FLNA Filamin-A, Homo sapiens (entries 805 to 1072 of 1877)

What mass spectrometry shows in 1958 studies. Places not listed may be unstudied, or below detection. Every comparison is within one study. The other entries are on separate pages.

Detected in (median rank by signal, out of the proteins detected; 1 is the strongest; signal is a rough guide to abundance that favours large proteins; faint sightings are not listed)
* dorsolateral prefrontal cortex | rank 300 of 2800 (1 study)
* intervertebral disc | rank 210 of 1400 (1 study)
* skeletal muscle | rank 260 of 2100 (16 studies, middle half 160 to 630)
* mobilized peripheral blood CD34+ cells | rank 520 of 8300 (1 study)
* inner limiting membrane | rank 150 of 670 (1 study)
* MKN45 cells | rank 280 of 2400 (1 study)
* heart | rank 300 of 2800 (5 studies, 260 to 600)
* iPSC-derived microglia | rank 410 of 4800 (4 studies, 210 to 3000)
* urine | rank 250 of 1700 (8 studies, middle half 210 to 310)
* T47D cells | rank 370 of 3800 (7 studies, 53 to 820)
* right atrial appendage | rank 380 of 3900 (1 study)
* PeTa cells | rank 370 of 3700 (1 study)
* outer annulus fibrosus | rank 240 of 1500 (1 study)
* dermal interstitial fluid | rank 220 of 1300 (1 study)
* drain fluid | rank 240 of 1500 (1 study)
* olfactory bulb | rank 350 of 3000 (2 studies, 320 to 380)
* NCI-H660 cells | rank 620 of 9500 (1 study)
* esophageal epithelium | rank 320 of 2500 (1 study)
* skin organoid epidermis | rank 550 of 7100 (1 study)
* bile | rank 290 of 2000 (2 studies, 260 to 330)
* medial ganglionic eminence | rank 180 of 760 (1 study)
* bronchoalveolar lavage fluid (Homo sapiens with Severe acute respiratory syndrome coronavirus 2) | rank 180 of 720 (1 study)
* Huh-7 Lunet cells | rank 360 of 2700 (1 study)
* skin epidermis | rank 110 of 240 (1 study)
* hippocampal graft (Homo sapiens with Mus musculus) | rank 610 of 7600 (1 study)
* jejunal mucosa | rank 560 of 6400 (1 study)
* cerebral cortex | rank 520 of 5500 (5 studies, 200 to 1700)
* soleus muscle | rank 480 of 4700 (2 studies, 400 to 570)
* cortical neurons | rank 340 of 2200 (1 study)
* saliva | rank 170 of 540 (13 studies, middle half 130 to 360)
* HMy2.C1R cells | rank 640 of 7700 (1 study)
* HCC1937 cells | rank 460 of 4100 (1 study)
* type 2 skeletal muscle fibers | rank 320 of 1900 (1 study)
* SUP-T1 cells | rank 390 of 2700 (2 studies, 48 to 730)
* lung airway cells | rank 290 of 1500 (1 study)
* stratum corneum | rank 320 of 1800 (2 studies, 58 to 580)
* Huh7 cells (Homo sapiens with Dengue virus) | rank 320 of 1800 (1 study)
* gastric tumor tissue | rank 290 of 1500 (1 study)
* tooth dentine | rank 82 of 120 (1 study)
* WaGa cells (Homo sapiens with Merkel cell polyomavirus) | rank 490 of 4200 (1 study)
* exhaled breath condensate (Homo sapiens with Mycobacterium tuberculosis) | rank 120 of 240 (1 study)
* C3A cells | rank 450 of 3400 (1 study)
* type 1 skeletal muscle fibers | rank 340 of 1900 (1 study)
* jejunal enteroids | rank 640 of 6700 (1 study)
* vagina (microbial community with Homo sapiens) | rank 180 of 520 (1 study)
* KCNR cells | rank 760 of 8700 (1 study)
* intracellular in epithelial cells (Pseudomonas aeruginosa with Homo sapiens) | rank 530 of 4200 (1 study)
* differentiated SH-SY5Y cells | rank 300 of 1300 (1 study)
* OCI-Ly1 cells | rank 740 of 7900 (1 study)
* red blood cells | rank 180 of 480 (6 studies, 15 to 500)
* 22Rv1 cells | rank 610 of 5100 (9 studies, middle half 200 to 920)
* cultured adipocytes | rank 670 of 6000 (1 study)
* MKL-1 cells (Homo sapiens with Merkel cell polyomavirus) | rank 540 of 3900 (1 study)
* ocular surface | rank 360 of 1600 (1 study)
* cerebellar white matter | rank 270 of 890 (1 study)
* perirhinal cortex | rank 630 of 4900 (1 study)
* intestinal organoid monolayers (Homo sapiens with microbial community) | rank 720 of 6300 (1 study)
* follicular fluid | rank 280 of 980 (1 study)
* skeletal muscle fibers | rank 420 of 2200 (7 studies, 97 to 650)
* LUHMES cells | rank 620 of 4700 (2 studies, 600 to 650)
* brain capillary | rank 180 of 390 (1 study)
* cerebellar cortex | rank 310 of 1100 (2 studies, 220 to 400)
* skeletal muscle interstitial fluid | rank 180 of 380 (1 study)
* NUGC cells | rank 440 of 2200 (1 study)
* OPM-2 cells | rank 830 of 8100 (1 study)
* SaOS-2 cells | rank 700 of 5400 (2 studies, 80 to 1300)
* medulla oblongata | rank 520 of 2900 (1 study)
* OV231 cells | rank 820 of 7200 (1 study)
* NBL-S cells | rank 610 of 3900 (1 study)
* amniotic fluid cells | rank 410 of 1800 (3 studies, 190 to 660)
* colon goblet cells | rank 810 of 6800 (1 study)
* ileal surface epithelium | rank 330 of 1100 (1 study)
* brainstem | rank 640 of 4000 (1 study)
* germinal vesicle oocytes | rank 820 of 6000 (1 study)
* blood plasma | rank 240 of 490 (25 studies, middle half 190 to 270)
* cardiac organoids | rank 770 of 5200 (2 studies, 610 to 930)
* left ventricle myocardium | rank 550 of 2700 (3 studies, 260 to 660)
* prostate cancer organoids | rank 910 of 7100 (1 study)
* white matter | rank 570 of 2600 (5 studies, 150 to 1600)
* prostate tumor orthograft (Homo sapiens with Mus musculus) | rank 610 of 3000 (1 study)
* iPSC-derived midbrain dopaminergic neurons | rank 930 of 6800 (2 studies, 180 to 1700)
* SK-BR-3 cells | rank 850 of 5600 (3 studies, 130 to 1100)
* entorhinal cortex | rank 800 of 4800 (1 study)
* kidney perfusate | rank 210 of 310 (1 study)
* blood serum | rank 250 of 450 (7 studies, 130 to 280)
* cerebellum | rank 700 of 3500 (4 studies, 160 to 1800)
* bone marrow plasma cells | rank 840 of 4900 (2 studies, 13 to 1700)
* double-positive cells | rank 920 of 5800 (1 study)
* 2-cell embryo | rank 950 of 6100 (1 study)
* SK-N-BE(2)-C cells | rank 840 of 4700 (1 study)
* right ventricle myocardium | rank 640 of 2600 (1 study)
* VCaP cells | rank 990 of 6300 (2 studies, 920 to 1100)
* nucleus pulposus | rank 360 of 830 (1 study)
* mammary xenograft tumor (Homo sapiens with Mus musculus) | rank 1100 of 8100 (1 study)
* primary hepatocytes | rank 890 of 4900 (3 studies, 370 to 2000)
* substantia nigra | rank 910 of 5000 (2 studies, 870 to 960)
* diffuse intrinsic pontine glioma cells | rank 720 of 2600 (1 study)
* spinal cord | rank 400 of 820 (1 study)
* dental plaque (microbial community with Homo sapiens) | rank 700 of 2500 (1 study)
* Purkinje cells | rank 850 of 3400 (1 study)
* occipital cortex | rank 930 of 3800 (1 study)
* hepatocyte spheroids | rank 850 of 3200 (3 studies, 840 to 1000)
* blastocyst | rank 1100 of 5800 (1 study)
* NP/inner annulus fibrosus | rank 480 of 990 (1 study)
* iPSC-derived dopaminergic neurons | rank 1400 of 8800 (1 study)
* SW1463 cells | rank 1500 of 8600 (1 study)
* skeletal muscle organoids | rank 480 of 920 (1 study)
* NB4 cells | rank 1100 of 4900 (2 studies, 24 to 2200)
* induced neurons | rank 1200 of 5900 (5 studies, 92 to 2400)
* inner annulus fibrosus | rank 500 of 970 (1 study)
* upper respiratory tract swabs (Homo sapiens with Severe acute respiratory syndrome coronavirus 2) | rank 570 of 1200 (1 study)
* tear fluid | rank 920 of 3000 (3 studies, 760 to 1500)
* striatum | rank 490 of 840 (1 study)
* OE19 cells | rank 1000 of 3200 (1 study)
* B-ALL cells | rank 760 of 1800 (1 study)
* Ramos cells | rank 1200 of 4500 (5 studies, 860 to 1600)
* air-liquid interface bronchial epithelial cultures (Homo sapiens with Rhinovirus C) | rank 800 of 1900 (1 study)
* cerebrospinal fluid | rank 670 of 1300 (4 studies, 200 to 1100)
* cancer cell lines | rank 1600 of 6900 (2 studies, 20 to 3200)
* neurons | rank 1500 of 5800 (1 study)
* middle temporal gyrus | rank 1100 of 3200 (1 study)
* feces (microbial community with Homo sapiens) | rank 780 of 1600 (1 study)
* temporal cortex | rank 1400 of 4800 (2 studies, 980 to 1800)
* aqueous humor | rank 760 of 1400 (2 studies, 400 to 1100)
* HepaRG cells | rank 990 of 2300 (2 studies, 630 to 1400)
* THP-1 macrophages | rank 1700 of 5600 (4 studies, 66 to 3600)
* tumor-associated macrophages | rank 1600 of 4700 (2 studies, 25 to 3100)
* bone marrow reticulocytes | rank 1000 of 1700 (1 study)
* sensorimotor cortex | rank 1400 of 3200 (1 study)
* IMR-32 cells | rank 1400 of 3200 (1 study)
* cortical plate | rank 1300 of 2600 (1 study)
* THP-1 macrophages (Homo sapiens with Vaccinia virus) | rank 2300 of 7200 (1 study)
* dentate gyrus | rank 2000 of 4900 (1 study)
* C1R cells | rank 1500 of 2200 (1 study)
* hepatocytes | rank 2400 of 5200 (1 study)
* sperm | rank 2800 of 5000 (3 studies, 2000 to 5100)
* THP-1 cells (Homo sapiens with Semliki Forest virus) | rank 3400 of 4900 (1 study)

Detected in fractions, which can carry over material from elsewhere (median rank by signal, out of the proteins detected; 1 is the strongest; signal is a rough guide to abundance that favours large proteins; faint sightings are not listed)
* MDA-MB-468 cells, culture medium | rank 1 of 2400 (1 study)
* HPDE cells, culture medium | rank 1 of 2000 (1 study)
* aorta, heparin cation exchange peak | rank 1 of 1900 (1 study)
* fibroblasts, cytosol | rank 2 of 6100 (1 study)
* LN-308 cells, culture medium | rank 1 of 1100 (1 study)
* fibroblasts, cytosol (Homo sapiens with Murine respirovirus) | rank 3 of 5900 (1 study)
* MOLM-13 cells, mitochondria | rank 2 of 2100 (1 study)
* fibroblasts, nucleus | rank 4 of 6600 (1 study)
* HNSCC cell lines, culture medium | rank 3 of 3000 (1 study)
* H2228 cells, culture medium | rank 2 of 1300 (1 study)
* NCI-H358 cells in decellularized lung scaffold, extracellular matrix extract (Homo sapiens with Rattus norvegicus) | rank 3 of 3000 (1 study)
* aorta, anion exchange late peak | rank 2 of 1200 (1 study)
* aorta, anion exchange early peak | rank 2 of 1200 (1 study)
* H1703 cells, culture medium | rank 2 of 1100 (1 study)
* fibroblasts, nucleus (Homo sapiens with Murine respirovirus) | rank 5 of 6600 (1 study)
* SW1573 cells, culture medium | rank 2 of 970 (1 study)
* appendix, lysosome-enriched fraction | rank 3 of 2100 (1 study)
* MDA-MB-231 cells, sheddome supernatant | rank 4 of 2100 (1 study)
* CD4+ T cells, cell surface | rank 2 of 420 (1 study)
* fibroblasts, organelles (Homo sapiens with Murine respirovirus) | rank 8 of 6700 (1 study)
* H69AR cells, membranes | rank 3 of 830 (1 study)
* Huh7 cells, cytoplasm | rank 8 of 5700 (1 study)
* H1650 cells, culture medium | rank 3 of 730 (1 study)
* aorta, whole extract | rank 4 of 1200 (1 study)
* platelets, secretome | rank 5 of 1900 (1 study)
* fibroblasts, organelles | rank 10 of 6700 (1 study)
* cancer-associated myofibroblasts, culture medium | rank 4 of 1000 (1 study)
* monocyte-derived macrophages, cell surface | rank 4 of 890 (1 study)
* angular gyrus, sarkosyl-insoluble fraction | rank 12 of 7500 (1 study)
* atherosclerotic plaque, culture medium | rank 3 of 470 (1 study)
* A549 cells, early endosomes (Homo sapiens with Influenza A virus) | rank 12 of 7400 (1 study)
* primary NK cells, extracellular vesicles | rank 6 of 1700 (1 study)
* glioblastoma cells, culture medium | rank 7 of 2300 (2 studies, 2 to 12)
* dental pulp stem cells, culture medium | rank 7 of 2300 (1 study)
* K562 cells, NP-40-soluble fraction | rank 11 of 5400 (1 study)
* BJ fibroblasts, protein aggregates | rank 6 of 1500 (1 study)
* SW1353 cells, ribosomes | rank 3 of 360 (1 study)
* HBEC34-KT cells, culture medium | rank 6 of 1400 (1 study)
* iPSC-derived astrocytes, extracellular vesicles | rank 10 of 3600 (1 study)
* iPSC-derived astrocytes, extracellular vesicles (Homo sapiens with JC polyomavirus) | rank 10 of 3600 (1 study)
* HCA2 fibroblasts, cytosol | rank 3 of 300 (1 study)
* cerebral cortex, microvessels | rank 14 of 6100 (1 study)
* carotid atherosclerotic plaque, extracellular vesicles | rank 6 of 980 (2 studies, 6 to 7)
* skin, cellular extract | rank 8 of 1500 (1 study)
* MCF7 cells, membrane and organelle fraction | rank 9 of 1800 (1 study)
* MDA-MB-231 cells, exosomes | rank 5 of 530 (1 study)
* MCF-12F cells, mitochondria | rank 10 of 2100 (1 study)
* trophectoderm stem cells, nanovesicles | rank 10 of 2100 (1 study)
* trophectoderm stem cells, cell surface | rank 7 of 1000 (1 study)
* omentum, extracellular matrix | rank 6 of 730 (1 study)
* U2OS cells, microtubule-enriched residue | rank 12 of 2800 (1 study)
* MOLM-14 cells, extracellular vesicles | rank 12 of 2800 (1 study)
* vascular smooth muscle cells, extracellular matrix | rank 5 of 480 (1 study)
* placental mesenchymal stromal cells, extracellular vesicles | rank 7 of 880 (1 study)
* U2OS cells, mitochondria | rank 11 of 2100 (1 study)
* foreskin fibroblasts, cytoplasm | rank 19 of 5900 (1 study)
* hemodialysis filter membrane eluate, eluate | rank 8 of 1000 (1 study)
* H522 cells, culture medium | rank 9 of 1300 (1 study)
* RPE1 cells, DNA-protein cross-links | rank 12 of 2200 (1 study)
* Huh7 cells, culture medium | rank 10 of 1400 (1 study)
* leukocyte- and platelet-rich fibrin, culture medium | rank 8 of 900 (1 study)
* myotubes, culture medium | rank 14 of 2500 (1 study)
* iPSC-derived astrocytes, culture medium | rank 16 of 3100 (1 study)
* HUVEC, culture medium | rank 16 of 3100 (1 study)
* RPE-1 cells, cell-derived extracellular matrix | rank 10 of 1200 (1 study)
* lung microvascular endothelial cells, culture medium | rank 5 of 300 (1 study)
* platelets, extracellular vesicles | rank 7 of 570 (2 studies, 3 to 11)
* RPE-1 cells, culture medium | rank 6 of 410 (1 study)
* DiFi cells, supermeres | rank 10 of 1100 (2 studies, 9 to 11)
* fibroblasts, mitochondria | rank 15 of 2300 (1 study)
* HIPEC cells, extracellular vesicles (Homo sapiens with Human betaherpesvirus 5) | rank 15 of 2300 (1 study)
* WI-26 fibroblasts, culture medium | rank 14 of 2000 (1 study)
* dermis, salt-extractable matrix | rank 8 of 640 (1 study)
* PANC-1 cells, extracellular vesicles | rank 16 of 2500 (1 study)
* pancreatic cancer cell lines, cell surface | rank 19 of 3600 (1 study)
* stem cells from human exfoliated deciduous teeth, culture medium | rank 15 of 2100 (1 study)
* U937 cells, culture medium | rank 15 of 2100 (1 study)
* placenta, extracellular matrix | rank 11 of 1100 (1 study)
* HIPEC cells, extracellular vesicles | rank 16 of 2200 (1 study)
* pancreatic stellate cells, culture medium | rank 16 of 2100 (1 study)
* endometrial stromal cells, culture medium | rank 6 of 340 (2 studies, 5 to 8)
* blood vessel organoids, secretome | rank 8 of 510 (1 study)
* fallopian tube, extracellular matrix-enriched fraction | rank 4 of 120 (1 study)
* IMR-90 cells, culture medium | rank 6 of 270 (1 study)
* aortic valve, extracellular vesicles | rank 11 of 900 (1 study)
* breast, extracellular matrix | rank 9 of 540 (1 study)
* HPDE H6c7 cells, culture medium | rank 9 of 510 (1 study)
* OE21 cells, culture medium | rank 14 of 1200 (1 study)
* induced pluripotent stem cells, culture medium | rank 16 of 1600 (1 study)
* HAP1 cells, nucleus | rank 20 of 2400 (1 study)
* virions (Human betaherpesvirus 5 with Homo sapiens) | rank 20 of 2300 (2 studies, 14 to 25)
* keratinocytes, integrin adhesion complexes | rank 16 of 1500 (1 study)
* trophectoderm stem cells, extracellular vesicles | rank 20 of 2300 (1 study)
* iPSC-derived cardiac fibroblast matrix, decellularized extracellular matrix | rank 32 of 5700 (1 study)
* PC-3 cells, extracellular vesicles | rank 20 of 2300 (2 studies, 19 to 22)
* pancreatic cancer cell lines, culture medium | rank 18 of 1800 (1 study)
* PNT2 cells, membranes | rank 24 of 3000 (1 study)
* brain microvessels, microvessels | rank 18 of 1600 (1 study)
* HF-TERT fibroblasts, cell surface (Homo sapiens with human cytomegalovirus) | rank 19 of 1700 (1 study)
* engineered vascular tissue, soluble extract | rank 43 of 8100 (1 study)
* H1975 cells, culture medium | rank 14 of 920 (2 studies, 2 to 27)
* K562 cells, lysosomes | rank 30 of 3700 (1 study)
* BxPC-3 cells, culture medium | rank 25 of 2600 (1 study)
* MEG-01 cells, secretome | rank 24 of 2300 (1 study)
* HFFF-TERT fibroblasts, cell surface | rank 22 of 1900 (2 studies, 21 to 24)
* DiFi cells, extracellular nanoparticles | rank 19 of 1300 (1 study)
* RPE1 cells, chromatin | rank 36 of 4600 (1 study)
* 1411H cells, culture medium | rank 17 of 990 (1 study)
* A3.01 cells, extracellular vesicles | rank 15 of 770 (1 study)
* RKO cells, culture medium | rank 26 of 2200 (1 study)
* brain microvascular endothelial cells, extracellular vesicles | rank 22 of 1500 (3 studies, 16 to 30)
* breast fibroblasts, extracellular vesicles | rank 19 of 1100 (1 study)
* HEK293 cells, soluble fraction | rank 37 of 4300 (1 study)
* metastatic melanoma tissue, extracellular vesicles | rank 44 of 6000 (1 study)
* HS-5 cells, culture medium | rank 25 of 1900 (1 study)
* PANC-1 cells, culture medium | rank 23 of 1600 (3 studies, 8 to 160)
* SUIT-2 cells, culture medium | rank 25 of 1900 (1 study)
* lung fibroblasts, extracellular matrix | rank 17 of 850 (1 study)
* C-33 A cells, cytoplasm | rank 28 of 2300 (1 study)
* HUVEC, extracellular matrix deposit | rank 25 of 1700 (1 study)
* CD14+ monocytes, cell surface | rank 14 of 500 (1 study)
* pancreatic cancer cell lines, nucleus | rank 34 of 2800 (1 study)
* natural killer cells, extracellular vesicles | rank 17 of 700 (1 study)
* HEK293T cells, FUS droplets | rank 32 of 2400 (1 study)
* circulating angiogenic cells, culture medium | rank 22 of 1100 (1 study)
* LN-18 cells, culture medium | rank 15 of 510 (1 study)
* LS1034 cells, culture medium | rank 50 of 5700 (1 study)
* glioblastoma cells, mitochondria-associated membranes | rank 58 of 7500 (1 study)
* brain microvascular endothelial cells, culture medium | rank 28 of 1700 (1 study)
* kidney organoids, cellular fraction | rank 44 of 4100 (1 study)
* brain microvascular endothelial cells, extracellular vesicles (Homo sapiens with Escherichia coli) | rank 24 of 1200 (1 study)